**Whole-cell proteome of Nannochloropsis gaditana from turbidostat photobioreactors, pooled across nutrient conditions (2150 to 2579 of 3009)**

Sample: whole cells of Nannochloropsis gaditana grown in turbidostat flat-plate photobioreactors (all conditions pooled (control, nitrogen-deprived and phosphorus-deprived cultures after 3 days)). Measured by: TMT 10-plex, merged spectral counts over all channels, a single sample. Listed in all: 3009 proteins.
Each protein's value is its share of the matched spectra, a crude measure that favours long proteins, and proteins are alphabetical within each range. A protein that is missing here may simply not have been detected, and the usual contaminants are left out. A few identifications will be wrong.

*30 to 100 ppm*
* abcB3 – Abc transporter b family protein [W7THX9]
* ALG12 – Mannosyltransferase [W7TF04]
* ALG5 – Dolichyl-phosphate beta-glucosyltransferase [W7TP05]
* ARC5 – Dynamin [W7TXL2]
* BKDA1 – 2-oxoisovalerate dehydrogenase E1 component, alpha subunit [W7TXE9]
* CAS – Cycloartenol synthase [W7TZB6]
* CEN – Cen [W7TMT5]
* CM – Chorismate mutase [W7U1H9]
* CPC17 – Ap-4 complex subunit mu [W7TQB8]
* EEF1Bbeta – Ef-1 guanine nucleotide exchange domain-containing [W7TC61]
* EIF2Bdelta – Translation initiation factor eif-2b subunit delta isoform 1 [W7T625]
* EIF3c – Eukaryotic translation initiation factor 3 subunit c [W7THV2]
* EIF4E – Eukaryotic translation initiation factor 4e [W7THJ3]
* FKB7 – Peptidyl-prolyl cis-trans isomerase, FKBP-type [W7TVI8]
* GLK – Glucokinase [K8YSA7]
* HMGS2 – Hydroxymethylglutaryl-synthase [W7U1T3]
* HSPBP1 – Hsp70-interacting protein [K8YSA6]
* KTR1_3 – Alpha 1,2-mannosyltransferase [K8Z384]
* LEPB – Mitochondrial inner membrane protease subunit 2 [K8YRM0]
* Lrc5 – Ribosome biogenesis gtpase [W7U0B9]
* Lsm5 – Ribonucleoprotein LSM [W7TDI3]
* Mbb1 – PsbB mRNA maturation factor [W7TNM5]
* MoeB – Molybdopterin biosynthesis protein [W7TXN7]
* NADSYN – Glutamine-dependent NAD(+) synthetase [W7T1K7]
* Naga00011 – Uncharacterized protein [A0A023PLD0]
* Naga_100001g150 – Cellulase 2 [W7U1A3]
* Naga_100001g175 – Zinc finger, C2H2 [W7U1A9]
* Naga_100001g225 – Hyaluronan/mRNA-binding protein [W7TT37]
* Naga_100001g31 – Alpha beta hydrolase [W7U187]
* Naga_100001g46 – Retinol dehydrogenase [W7U1D7]
* Naga_100001g75 – Arginine-trna-protein transferase 1-like protein [W7TSV1]
* Naga_100001g90 – Tetratricopeptide-like helical protein [W7U1Z0]
* Naga_100002g103 – Uncharacterized protein [W7TRE9]
* Naga_100002g12 – Tom1 protein [W7TZ69]
* Naga_100002g124 – Transcription regulator [W7TRG1]
* Naga_100002g161 – Uncharacterized protein [W7U7K7]
* Naga_100002g45 – Dolichyl-diphosphooligosaccharide--protein glycosyltransferase subunit OST2 [W7TRG6]
* Naga_100002g74 – Hydroxymethylglutaryl-lyase [W7TRA6]
* Naga_100002g8 – 3(2),5-bisphosphate nucleotidase HAL2 [W7U7E4]
* Naga_100002g92 – Elongation factor Ts, mitochondrial [W7TYW3]
* Naga_100003g131 – Prefoldin subunit 2 [W7TSZ4]
* Naga_100003g162 – DDENN [W7TW30]
* Naga_100003g166 – Nucleoside phosphorylase domain protein [W7TST5]
* Naga_100003g169 – Uncharacterized protein [W7TVP1]
* Naga_100003g170 – Dna-directed rna polymerase ii subunit rpb4 [W7TW06]
* Naga_100003g46 – Short-chain dehydrogenase reductase sdr [W7U3D7]
* Naga_100003g59 – Mannose-6-phosphate isomerase [W7TSQ9]
* Naga_100003g73 – Subunit of proteaseome activator complex [W7UC45]
* Naga_100003g84 – Gtp-binding protein era [W7U379]
* Naga_100004g140 – Cys met metabolism pyridoxal-phosphate-dependent enzyme [W7U5W1]
* Naga_100004g153 – Mitochondrial 3-hydroxyisobutyryl-hydrolase [W7TMC9]
* Naga_100004g157 – PWWP domain-containing protein [W7TQA8]
* Naga_100004g159 – Uncharacterized protein [W7TMB1]
* Naga_100004g4 – Ornithine decarboxylase [W7TXK8]
* Naga_100005g59 – 30s ribosomal protein s6 [W7TH23]
* Naga_100005g70 – Complex 1 LYR protein [W7TGY8]
* Naga_100005g90 – Mitochondrial intermediate peptidase [W7TEG5]
* Naga_100006g54 – Alcohol acetyltransferase [W7TQU6]
* Naga_100006g74 – 3-methyl-2-oxobutanoate hydroxymethyltransferase [W7TQW2]
* Naga_100007g124 – Anion exchanger family [W7TSJ0]
* Naga_100007g38 – C2 calcium-dependent membrane targeting [W7U0A4]
* Naga_100007g86 – 1-acyl-sn-glycerol-3-phosphate acyltransferase [W7U0D6]
* Naga_100007g96 – Lysosomal beta [W7TSG2]
* Naga_100008g90 – Ccaat-box binding factor hap3 [W7U5H0]
* Naga_100009g106 – Threonine aldolase [W7TQZ9]
* Naga_100009g42 – Zinc finger ccch domain-containing protein [W7TN65]
* Naga_100009g90 – Ribosomal protein L49/IMG2 [W7U6S8]
* Naga_100010g16 – Dna polymerase v [W7U3B2]
* Naga_100010g26 – DUF1995 domain-containing protein [W7TUG0]
* Naga_100010g39 – Uncharacterized protein [W7U3D2]
* Naga_100010g61 – Tyrosinase [W7TM70]
* Naga_100010g67 – Endoribonuclease dicer [W7U2Q1]
* Naga_100011g14 – Heat shock chaperonin-binding protein [W7TFY9]
* Naga_100011g37 – Rna-binding protein 28 [W7T7L7]
* Naga_100011g90 – Ariadne-like ubiquitin ligase [W7T651]
* Naga_100011g93 – NUDIX hydrolase domain-like protein [W7TP87]
* Naga_100012g16 – Uncharacterized protein [W7TMC6]
* Naga_100012g51 – Abc transporter-like protein [W7T3Q6]
* Naga_100012g52 – 24-dehydrocholesterol reductase [W7TLP5]
* Naga_100012g85 – Ubiquitin-fold modifier 1 [W7TLM4]
* Naga_100013g14 – Polyadenylate-binding protein 2 [W7UCN7]
* Naga_100013g4 – Nuclear migration protein nudC putative [W7UC37]
* Naga_100013g57 – Serine arginine-rich splicing factor 4 [W7UCP1]
* Naga_100013g77 – T-snare family protein [W7TTK9]
* Naga_100014g10 – Wd repeat-containing protein 70 [W7U0F2]
* Naga_100014g58 – Trna (Cytosine-c )-methyltransferase [W7U0G5]
* Naga_100014g78 – Cobalamin synthesis protein p47k [W7U0E2]
* Naga_100014g8 – Atp-dependent clp protease adaptor protein [W7TZN5]
* Naga_100015g24 – Anaphase-promoting complex subunit 4 [W7TKH5]
* Naga_100015g45 – Bile acid:sodium symporter family protein [W7TNG8]
* Naga_100015g81 – Atp-dependent rna helicase ddx24 [W7TKC3]
* Naga_100017g25 – Lysophospholipase [W7U1W7]
* Naga_100017g32 – Rae1-like protein [W7TRC1]
* Naga_100017g4 – RNA helicase, DEAD-box type [W7TUM2]
* Naga_100017g69 – Dnl-type zinc finger [W7U207]
* Naga_100017g88 – Pentatricopeptide repeat containing protein [W7U1Y0]
* Naga_100018g24 – Nucleoredoxin-like protein 2 [W7TIH9]
* Naga_100018g5 – Unusual protein kinase [W7U1Q9]
* Naga_100019g44 – Myosin-like protein [W7T4K1]
* Naga_100019g63 – Uncharacterized protein [W7T3K1]
* Naga_100020g15 – Bromodomain containing 1 [W7TVB1]
* Naga_100020g3 – Aldo/keto reductase [W7TL53]
* Naga_100020g41 – Dna-directed rna polymerase ii 19 kDa polypeptide [W7TB21]
* Naga_100022g61 – Nuclear receptor corepressor 1-like protein [W7U1T9]
* Naga_100023g41 – Peptidase [W7TGJ3]
* Naga_100025g47 – Ubiquitin ribosomal protein s27ae fusion protein [W7U0R4]
* Naga_100025g51 – Heat shock protein Hsp33 [W7TRT9]
* Naga_100025g59 – Uncharacterized protein family UPF0136, Transmembrane [W7TZW6]
* Naga_100026g10 – Pre-mrna-splicing factor [W7TT16]
* Naga_100027g22 – Pstvd rna-biding virp1 [W7TKE9]
* Naga_100027g32 – Phosphopantothenate--cysteine ligase [W7TAA6]
* Naga_100027g6 – Na+ h+ antiporter [W7TKF6]
* Naga_100027g8 – Uncharacterized protein [W7TAA9]
* Naga_100028g11 – Peroxisomal membrane 22 kDa (Mpv17 pmp22) family protein [W7TQH1]
* Naga_100030g13 – Transmembrane protein [W7TT11]
* Naga_100030g25 – Pyrophosphate-energized membrane proton pump 2 [W7T9J2]
* Naga_100030g26 – 6-phosphofructo-2-isoform a [W7TBL0]
* Naga_100030g33 – Nuclear pore complex protein Nup133 [W7TJF2]
* Naga_100032g41 – Ubiquitin-protein cullin 4 [W7TPT8]
* Naga_100033g22 – Uncharacterized protein [W7TX15]
* Naga_100033g31 – Leucine carboxyl methyltransferase [W7UC82]
* Naga_100034g28 – Component of oligomeric golgi complex 2 [W7TW36]
* Naga_100035g29 – 2fe-2s iron-sulfur cluster binding domain protein [W7TRL6]
* Naga_100038g23 – UPF0103/Mediator of ErbB2-driven cell motility [W7U3I8]
* Naga_100038g30 – Glutamate carboxypeptidase [W7TMG7]
* Naga_100039g21 – Protein arginine methyltransferase 5 [W7T6F8]
* Naga_100042g16 – Rho gtpase-activating protein 25 [W7U902]
* Naga_100043g19 – NUP160 middle TPR domain-containing protein [W7T9U9]
* Naga_100043g20 – Carboxylic ester hydrolase [W7TS49]
* Naga_100043g3 – Uncharacterized protein [W7T9W1]
* Naga_100043g45 – Protein phosphatase 2c-related protein [W7T831]
* Naga_100046g26 – Uncharacterized protein [W7TJ79]
* Naga_100046g40 – Abc transporter atp-binding protein [W7TJ57]
* Naga_100047g29 – Uncharacterized protein [W7TB42]
* Naga_100049g29 – Monoglyceride lipase [W7TXG7]
* Naga_100050g28 – Histone h1 [W7U9J7]
* Naga_100050g9 – Endonuclease/exonuclease/phosphatase [W7UA28]
* Naga_100051g32 – Gcn5-related n-acetyltransferase [W7TN66]
* Naga_100051g34 – Uncharacterized protein family UPF0172 [W7TE79]
* Naga_100051g4 – Amidophosphoribosyltransferase [W7TE58]
* Naga_100052g16 – DNA-directed RNA polymerase subunit beta [W7TET2]
* Naga_100052g36 – Ankyrin repeat-containing protein [W7T4V9]
* Naga_100053g17 – Lipid transfer protein 5 [W7TS15]
* Naga_100053g27 – Zinc finger, CCCH-type [W7TIK6]
* Naga_100053g28 – Uncharacterized protein [W7T8F1]
* Naga_100055g38 – Plastid lipid-associated protein/fibrillin conserved domain protein [W7TCE0]
* Naga_100056g30 – Endoplasmic reticulum protein [W7TJ20]
* Naga_100056g33 – Peptidase M50 [W7U2Z8]
* Naga_100057g10 – L-iditol 2-dehydrogenase [W7TSP5]
* Naga_100057g16 – Single-stranded dna-binding protein [W7TIN7]
* Naga_100057g23 – Uncharacterized protein [W7TAF6]
* Naga_100058g23 – Replication protein a 32 kDa [W7U6S5]
* Naga_100059g15 – Uncharacterized protein [W7TKN0]
* Naga_100059g18 – Ppgpp synthetase [W7U3Y5]
* Naga_100059g19 – Uncharacterized protein [W7TKK8]
* Naga_100060g26 – Tho complex subunit-like protein [W7T6G7]
* Naga_100060g4 – Transmembrane 9 superfamily member [W7TF26]
* Naga_100061g8 – Carrier protein [W7TBM9]
* Naga_100063g19 – Prolyl 4-hydroxylase, alpha subunit [W7TKQ8]
* Naga_100063g7 – Dead-box atp-dependent rna helicase 42-like protein [W7TCV9]
* Naga_100065g11 – Bifunctional dihydrofolate reductase-thymidylate synthase [W7T463]
* Naga_100065g20 – Uncharacterized protein [W7TM32]
* Naga_100066g15 – Uncharacterized protein family UPF0118 [W7T7D1]
* Naga_100066g28 – Fad dependent oxidoreductase [W7TPM3]
* Naga_100067g20 – Cirhin [W7T5Z3]
* Naga_100067g3 – Iron-sulfur cluster biosynthesis family protein [W7TPR0]
* Naga_100069g18 – Inorganic phosphate transporter Pho88 [W7U3U8]
* Naga_100071g14 – Uncharacterized protein [W7TZX6]
* Naga_100072g9 – Alpha beta fold family protein [W7TJD3]
* Naga_100073g7 – Ubiquitin protein ligase e3 component n-recognin 2 [W7U0V5]
* Naga_100074g18 – Atp-dependent rna helicase [W7TL52]
* Naga_100075g5 – Quinoid dihydropteridine reductase [W7TLL0]
* Naga_100077g17 – Uncharacterized protein [W7TIS9]
* Naga_100079g24 – Lon protease-like mitochondrial [W7U2D2]
* Naga_100079g6 – Nudix hydrolase [W7U2V7]
* Naga_100079g7 – Transmembrane 9 superfamily member [W7U2W1]
* Naga_100080g14 – Abc transporter [W7U344]
* Naga_100081g10 – Uncharacterized protein [W7TKT7]
* Naga_100081g3 – C2 domain-containing protein [W7TJW2]
* Naga_100082g16 – D-lactate dehydrogenase [W7TKD9]
* Naga_100082g6 – Aldo keto reductase [W7TUH1]
* Naga_100083g18 – D-lactate dehydrogenase [W7TQP0]
* Naga_100083g2 – Deoxycytidylate deaminase [W7U952]
* Naga_100087g10 – Atp-dependent permease [W7TQF5]
* Naga_100087g23 – Purple acid phosphatase [W7TFF3]
* Naga_100090g21 – Choline ethanolamine kinase [W7UB36]
* Naga_100093g13 – 26s proteasome non-atpase regulatory [W7TJL4]
* Naga_100093g17 – Transmembrane protein [W7TRZ5]
* Naga_100096g14 – Ankyrin repeat family protein [W7TSF6]
* Naga_100096g8 – Uncharacterized protein [W7U304]
* Naga_100098g3 – Transcription elongation factor spt5 [W7TWQ4]
* Naga_100099g8 – Gdsl lipase acylhydrolase family protein [W7U3M7]
* Naga_100104g10 – Superoxide dismutase [W7TNQ1]
* Naga_100104g28 – Ac transferase [W7U4N6]
* Naga_100106g20 – DUF6816 domain-containing protein [W7UAR0]
* Naga_100107g1 – Soluble nsf attachment protein gamma isoform [W7TN30]
* Naga_100109g16 – UBX domain-containing protein [W7TQI1]
* Naga_100112g12 – Ras-related protein rab-5b [W7UA70]
* Naga_100112g8 – Rhodopsin-like GPCR transmembrane domain protein [W7U9N5]
* Naga_100113g16 – Ferredoxin-dependent bilin reductase [W7TCC7]
* Naga_100118g7 – Trehalose 6-phosphate phosphatase [W7TFM0]
* Naga_100119g8 – Uncharacterized protein [W7U0F3]
* Naga_100120g13 – Protein-er retention protein [W7TLW9]
* Naga_100125g17 – Putative atp-dependent rna helicase ddx56 [W7TVX7]
* Naga_100127g18 – Mitochondrial pyruvate carrier [W7TU18]
* Naga_100129g17 – Chitin-binding type-4 domain-containing protein [W7TTQ9]
* Naga_100130g8 – WRKY19-like zinc finger domain-containing protein [W7TY34]
* Naga_100133g14 – Ribonucleoside-diphosphate reductase small chain [W7TP12]
* Naga_100133g7 – Lipase class 3 [W7U7Q2]
* Naga_100134g16 – NUDIX hydrolase domain-like protein [W7TIT6]
* Naga_100135g6 – Sulfate transporter [W7TY33]
* Naga_100143g1 – Atp-binding cassette sub-family b member mitochondrial [W7T6U0]
* Naga_100150g11 – Cop9 signalosome complex subunit 2 [W7U093]
* Naga_100151g11 – Adhesin-like protein [W7TIY1]
* Naga_100151g3 – Heat shock protein [W7TR72]
* Naga_100154g9 – Leucine-rich repeat-containing protein [W7TZ73]
* Naga_100155g7 – Glucose-inhibited division protein a [W7T6E4]
* Naga_100156g6 – Aminotransferase, class IV [W7T1D5]
* Naga_100164g2 – Uncharacterized protein [W7TKB3]
* Naga_100174g10 – Uncharacterized protein [W7TVF6]
* Naga_100175g3 – Lipolytic protein g-d-s-l family [W7TVB2]
* Naga_100180g10 – Rossmann fold nucleotide-binding protein [W7TEY8]
* Naga_100182g1 – Stress-inducible protein [W7TYT4]
* Naga_100182g10 – Auxin efflux carrier [W7U6Z5]
* Naga_100182g4 – Pseudouridine synthase and archaeosine transglycosylase domain-containing protein [W7TYT1]
* Naga_100193g6 – Dynamin family protein [W7TS85]
* Naga_100195g3 – NAD(P)-binding domain protein [W7T5H9]
* Naga_100197g10 – Nuclear acid binding protein [W7TLC3]
* Naga_100198g3 – Uncharacterized protein [W7TBA4]
* Naga_100199g8 – Protein phosphatase 2c [W7TRJ9]
* Naga_100200g8 – Transcription factor protein [W7U2C3]
* Naga_100201g8 – GRIP domain-containing protein [W7TKE7]
* Naga_100204g3 – Zinc finger, RING-type, conserved site [W7T3M3]
* Naga_100205g2 – U4 tri-snrnp-associated protein 2 [W7U8P5]
* Naga_100210g12 – Tim21-like mitochondrial-like protein [W7UCG1]
* Naga_100210g7 – Uncharacterized protein [W7TWG4]
* Naga_100211g7 – Uncharacterized protein [W7TJU1]
* Naga_100214g4 – Small nuclear ribonucleoprotein e [W7T2M8]
* Naga_100219g3 – Early-responsive to dehydration 4 [W7TP56]
* Naga_100220g1 – Cre-cul-1 protein [W7TEJ5]
* Naga_100222g7 – Atp-dependent protease [W7TQC0]
* Naga_100232g7 – Uncharacterized protein [W7TPX8]
* Naga_100234g7 – Phosphoesterase pa-phosphatase related protein [W7TCU2]
* Naga_100243g2 – Mitogen-activated protein kinase [W7TQ31]
* Naga_100245g2 – Nucleotide-binding, alpha-beta plait [W7T7S0]
* Naga_100250g6 – Ankyrin repeat-containing protein [W7TPY8]
* Naga_100253g8 – AB hydrolase-1 domain-containing protein [W7TV43]
* Naga_100264g5 – Expulsion defective family member (Exp-2) [W7U6H8]
* Naga_100267g8 – Methylglutaconyl-mitochondrial [W7TLE0]
* Naga_100268g3 – Salicylate hydroxylase [W7TJR5]
* Naga_100270g7 – Thioredoxin [W7TLY3]
* Naga_100271g4 – BAP29/BAP31 transmembrane domain-containing protein [W7TBU6]
* Naga_100285g8 – Methyltransferase type 11 [W7U4U0]
* Naga_100286g3 – Enzyme of the cupin superfamily [W7TKV3]
* Naga_100293g6 – Nudix hydrolase [W7TQW3]
* Naga_100296g3 – Right handed beta helix domain-containing protein [W7TU97]
* Naga_100309g5 – Udp-n-acetylglucosamine pyrophosphorylase [W7TJ06]
* Naga_100314g6 – ABC transporter, ATPase, putative [W7T242]
* Naga_100331g6 – Caltractin [W7T3A1]
* Naga_100333g2 – Nucleosome chromatin assembly complex protein [W7TQD0]
* Naga_100335g4 – Alpha carbonic anhydrase [W7THX2]
* Naga_100336g2 – Threonine-phosphate decarboxylase [W7TJI3]
* Naga_100347g2 – Uncharacterized protein [W7TZQ1]
* Naga_100355g6 – Er lumen protein retaining receptor [W7TF90]
* Naga_100362g3 – Protein YIPF [W7TJY7]
* Naga_100368g1 – Uncharacterized protein [W7TXU0]
* Naga_100380g2 – Uncharacterized protein [W7SZF4]
* Naga_100388g6 – Methionine synthase mitochondrial-like protein [W7TY74]
* Naga_100391g4 – Zinc finger ccch domain-containing protein 63 [W7TV67]
* Naga_100423g3 – Isopenicillin N synthase [W7T122]
* Naga_100424g2 – Methylosome protein [W7TKV1]
* Naga_100442g4 – F-box domain, cyclin-like protein [W7T1P8]
* Naga_100460g3 – Uncharacterized protein [W7TIC5]
* Naga_100462g2 – E3 ubiquitin-protein ligase [W7TVD9]
* Naga_100466g2 – Lipoyl synthase, mitochondrial [W7T3L4]
* Naga_100487g3 – Splicing arginine serine-rich 2 [W7TKT0]
* Naga_100495g3 – Abc transporter family protein [W7TY81]
* Naga_100501g6 – Polyketide cyclase/dehydrase [W7TZT9]
* Naga_100516g3 – Coatomer subunit zeta [W7TQQ4]
* Naga_100522g4 – Protein required for ethanol metabolism [W7TJZ2]
* Naga_100569g6 – Sterol carrier protein 2 [W7T718]
* Naga_100586g2 – Uncharacterized protein [W7TR73]
* Naga_100611g1 – 60s acidic ribosomal protein [W7TDP6]
* Naga_100636g3 – Uncharacterized protein [W7U6N8]
* Naga_100643g1 – Ancestral coatomer element 1 Sec16/Sec31 domain-containing protein [W7TRH0]
* Naga_100645g1 – PROP1-like PPR domain-containing protein [W7TF83]
* Naga_100651g4 – Uncharacterized protein [W7TJ36]
* Naga_100671g2 – Disulfide isomerase [W7TX42]
* Naga_100676g1 – 26s protease regulatory subunit 7 [W7T791]
* Naga_100685g2 – 50s ribosomal protein l4 [W7T0B7]
* Naga_100707g3 – Protein kinase nu [W7U927]
* Naga_100743g2 – Cyclin-dependent kinases regulatory subunit [W7T145]
* Naga_100764g3 – Uncharacterized protein [W7T7B4]
* Naga_100769g1 – Glutamyl-tRNA(Gln) amidotransferase subunit B, mitochondrial [W7TQ61]
* Naga_100802g4 – Uncharacterized protein [W7UAQ8]
* Naga_100820g4 – F-box domain-containing protein [W7TVX9]
* Naga_100823g1 – Sodium hydrogen exchanger 8 [W7TNK5]
* Naga_100835g2 – Dihydrodipicolinate synthetase [W7TIP8]
* Naga_100855g3 – Nitroreductase-like protein [W7U3M3]
* Naga_100859g2 – Uncharacterized protein [W7T6B3]
* Naga_100863g1 – Carboxyl-terminal protease [W7T3X2]
* Naga_100869g1 – Uncharacterized protein [W7TRR9]
* Naga_100889g1 – Putative lipase [W7TJ50]
* Naga_100908g2 – Golgin-84 [W7TKH9]
* Naga_100943g2 – Mitochondrial carrier [W7TPC5]
* Naga_100950g3 – Camp-dependent protein kinase [W7T0H2]
* Naga_100959g2 – Heat shock protein hsp20 [W7T683]
* Naga_100962g1 – Aig2-like protein [W7T0R7]
* Naga_100998g2 – 26s proteasome regulatory subunit n8 [W7U155]
* Naga_101003g2 – Adaptor protein ClpS core domain-containing protein [W7TBB8]
* Naga_101034g2 – Uncharacterized protein [W7TY53]
* Naga_101050g2 – 50s ribosomal protein l13 [W7TS61]
* Naga_101064g1 – Uncharacterized protein [W7TA03]
* Naga_101121g1 – Uncharacterized protein [W7TGW6]
* Naga_101124g2 – Cop9 signalosome complex subunit 4 [W7TQ54]
* Naga_101203g2 – 2Fe-2S ferredoxin-type domain-containing protein [W7TBD5]
* Naga_101215g1 – Short-chain dehydrogenase reductase sdr [W7TE50]
* Naga_101253g1 – Plastid lipid-associated protein/fibrillin conserved domain protein [W7TJU4]
* Naga_101275g1 – Mitochondrial serine protease [W7U2U7]
* Naga_101320g1 – Protein transport protein sec13 [W7TRD6]
* Naga_101378g2 – Uncharacterized protein [W7T8S9]
* Naga_101380g1 – Polyketide synthase [W7T9I3]
* Naga_101434g2 – Nadh-cytochrome b5 reductase [W7TA07]
* Naga_101523g1 – Pre-mRNA 3'-end-processing endonuclease polyadenylation factor [W7TS21]
* Naga_101665g2 – Valyl-trna synthetase [W7TIN9]
* Naga_101715g1 – Cleavage/polyadenylation specificity factor subunit A [W7TUV3]
* Naga_101879g1 – Uncharacterized protein [W7TBC4]
* Naga_102130g1 – Cyclic nucleotide-binding protein [W7TMP7]
* Naga_102524g1 – Beta-ketoacyl-thiolase [W7SYP3]
* Naga_102633g1 – Six-hairpin glycosidase [W7TI89]
* Naga_102791g1 – Uncharacterized protein [W7THJ1]
* Naga_103208g1 – Uncharacterized protein [W7T7P1]
* Naga_104506g1 – Uncharacterized protein [W7U1X6]
* NGATSA_2003500 – Methyltransferase type 11 domain-containing protein [I2CQN7]
* NGATSA_2004300 – Nuclear pore complex protein Nup98-Nup96 [I2CQP7]
* NGATSA_2005510 – Uncharacterized protein [I2CPA1]
* NGATSA_2005910 – Uncharacterized protein [I2CP90]
* NGATSA_2009500 – Aldo keto reductase [I2CP65]
* NGATSA_2011400 – Exosome complex component RRP45 [I2CP19]
* NGATSA_2015200 – Enyol-CoA hydratase [I2CR30]
* NGATSA_2034600 – Carbohydrate fggy [W7TDC3]
* NGATSA_2037300 – DNA-directed RNA polymerase subunit beta [I2CNY0]
* NGATSA_2072700 – Nad-dependent epimerase dehydratase [I2CSF8]
* NGATSA_3005400 – Splicing factor U2AF 65 kDa subunit [I2CP62]
* NGATSA_3006500 – Thioredoxin domain-containing protein [I2CQS5]
* NGATSA_3006700 – Mannitol 1-phosphate dehydrogenase [I2CQS8]
* NGATSA_3007500 – Cullin 1 [I2CQT5]
* NGATSA_3008500 – 6-phosphofructo-2-kinase / fructose-2,6-bisphosphatase [I2CQU3]
* NGATSA_3008600 – Phosphoinositol transporter [I2CQU5]
* NGATSA_3011100 – Ubiquilin [I2CQX3]
* NGATSA_3011500 – Polypyrimidine tract binding protein [I2CQY0]
* NGATSA_3011800 – Mitochondrial pyruvate dehydrogenase kinase [W7TRD2]
* NGATSA_3012300 – Proteasome subunit [I2CQZ2]
* NGATSA_3013100 – Ubiquitin fusion degradation 1 [I2CR02]
* NGATSA_3013200 – Fad-linked oxidoreductase [I2CP16]
* NGATSA_3015300 – Splicing factor cactin central domain-containing protein [I2CPG4]
* NGATSA_3015500 – Putative saccharopine dehydrogenase [I2CP78]
* NGATSA_3016500 – Uncharacterized protein [I2CR42]
* NGATSA_3017200 – Gtp-binding protein gb2 [I2CPV8]
* NGATSA_3017300 – ATP-dependent RNA helicase DHX8/PRP22 [I2CR50]
* NGATSA_3018200 – PPM-type phosphatase domain-containing protein [I2CPD5]
* NGATSA_3018400 – Protein phosphatase 2a structural subunit [I2CPQ6]
* NGATSA_3018800 – Insulysin [I2CR69]
* NGATSA_3021700 – Elav-like protein 2 [I2CPF3]
* NGATSA_3024900 – Vacuolar protein sorting-associated protein 45 [I2CRE0]
* NGATSA_3027500 – Efflux abc transporter permease atp-binding protein [I2CRG6]
* NGATSA_3029300 – Large ribosomal subunit protein bL28c [I2CRI6]
* NGATSA_3036200 – DNA polymerase sigma subunit [I2CPC2]
* NGATSA_3036900 – Insulin-degrading enzyme [I2CPZ0]
* NGATSA_3038400 – Nhl repeat containing 2 [I2CRU4]
* NGATSA_3045200 – Xaa-pro [I2CS38]
* NGATSA_3053900 – Uncharacterized protein [I2CPC3]
* NGA_0074200 – Violaxanthin de-epoxidase [K8YTT8]
* NGA_0074400 – Pentatricopeptide repeat-containing protein [K8YR95]
* NGA_0076400 – Sphingomyelin synthase-like domain-containing protein [W7T7X0]
* NGA_0086002 – Ribosomal protein l22 [W7U1G4]
* NGA_0088900 – 50s ribosomal protein l24 [K8YTR2]
* NGA_0115701 – Transmembrane protein [W7TK38]
* NGA_0188501 – Uncharacterized protein [K8YQD1]
* NGA_0195900 – Arabinogalactan protein [W7T8Z4]
* NGA_0198700 – Uncharacterized protein [K8YX15]
* NGA_0199100 – Uncharacterized protein [K8Z7J3]
* NGA_0209900 – Delta 5 fatty acid desaturase [W7TTD4]
* NGA_0225800 – Uncharacterized protein [K8YVV2]
* NGA_0226100 – Uncharacterized protein [K8YT16]
* NGA_0228000 – Tubulin-specific chaperone a [K8Z7U7]
* NGA_0230500 – Ribosomal rna methyltransferase nop2 [W7T4V8]
* NGA_0320101 – Trigger factor [K8YNF9]
* NGA_0366900 – Uv-damaged dna-binding protein [W7TF22]
* NGA_0426800 – Uncharacterized protein [K8YUE6]
* NGA_0427100 – Uncharacterized protein [K8YW42]
* NGA_0448300 – Uncharacterized protein [K8ZA57]
* NGA_0449410 – Glutaredoxin-like protein [W7T9B8]
* NGA_0456500 – Uncharacterized protein [K8YW21]
* NGA_0458600 – Uncharacterized protein [K8YXD2]
* NGA_0459300 – Uncharacterized protein [K8YUU4]
* NGA_0462220 – Clathrin adaptor, alpha-adaptin, appendage, Ig-like subdomain protein [W7TJ12]
* NGA_0482400 – Uncharacterized protein [W7TAQ7]
* NGA_0484501 – NADPH-dependent diflavin oxidoreductase 1 [K8YYV0]
* NGA_0493600 – Uncharacterized protein [K8YY91]
* NGA_0499401 – Stromal cell-derived factor 2 [W7TPI9]
* NGA_0560000 – Uncharacterized protein [W7T9J6]
* NGA_0606500 – Nad-dependent epimerase dehydratase family protein [W7U5T1]
* NGA_0606600 – Sphingosine-1-phosphate lyase [K8YQ45]
* NGA_0622900 – Nadph:adrenodoxin mitochondrial [K8YPV4]
* NGA_0626100 – Uncharacterized protein [K8Z1N6]
* NGA_0649200 – Short-chain dehydrogenase reductase [W7TW17]
* NGA_0683200 – Aldehyde reductase i [K8Z9U8]
* NGA_0713500 – Uncharacterized protein [K8YWX2]
* NGA_0717900 – Rubredoxin domain protein [W7T222]
* NGA_0719800 – Queuosine biosynthesis protein [W7T312]
* NGA_2080000 – Aldo keto reductase family protein [K8Z0A2]
* NGA_2102500 – Protein FAM136A [W7TRV5]
* NGA_2104000 – Methyltransferase type 11 [K8YNB8]
* NGA_2128900 – Uncharacterized protein [K8YMW2]
* POLD1 – DNA polymerase [W7T9T7]
* PPIH – Peptidyl-prolyl cis-trans isomerase [K8YRK9]
* rpl31 – 50S ribosomal protein L31, chloroplastic [K9ZX83]
* rpl33 – 50S ribosomal protein L33, chloroplastic [K9ZX90]
* rpl34 – 50S ribosomal protein L34, chloroplastic [K9ZVA8]
* rpl35 – 50S ribosomal protein L35, chloroplastic [K9ZVA2]
* rps19 – 30S ribosomal protein S19, chloroplastic [K9ZV89]
* rps20 – 30S ribosomal protein S20, chloroplastic [K9ZX69]
* SLC35B2 – Solute carrier family 35 member b2 [W7TWN3]
* TIM16 – Mitochondrial import inner membrane translocase subunit tim16 [W7TWQ8]
* TrpRS – Tryptophanyl-trna cytoplasmic [W7TK77]
* UBE2N – Ubiquitin-conjugating enzyme E2 N [W7TI98]
* UTP22 – U3 small nucleolar RNA-associated protein 22 [K8Z3D2]
* VPS28 – ESCRT-I complex subunit VPS28 [W7T9L8]
* ycf4 – Photosystem I assembly protein [K9ZX18]